**PEX5 (Peroxisomal targeting signal 1 receptor), Sus scrofa [A0A287ADM4]**

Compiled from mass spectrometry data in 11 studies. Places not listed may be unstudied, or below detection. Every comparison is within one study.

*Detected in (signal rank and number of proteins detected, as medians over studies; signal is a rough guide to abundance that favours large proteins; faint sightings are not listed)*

* oocytes	#1000 of 1700 (1 study)
* anterior pituitary cells	#2100 of 6400 (1 study)
* caudate nucleus	#2100 of 5100 (1 study)
* liver	#2300 of 5600 (1 study)
* granulosa cells	#2100 of 3700 (2 studies, 1400 to 2700)
* pancreas	#3100 of 6500 (2 studies, 2400 to 3800)
* pancreatic ductal organoids	#3800 of 8300 (1 study)
* endometrium	#3000 of 5100 (1 study)
* cerebral cortex	#3000 of 4600 (1 study)

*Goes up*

* 6 months vs 0 months old, small-body Lijiang pigs, in longissimus dorsi muscle of small-body Lijiang pigs: 1.8× (n=3)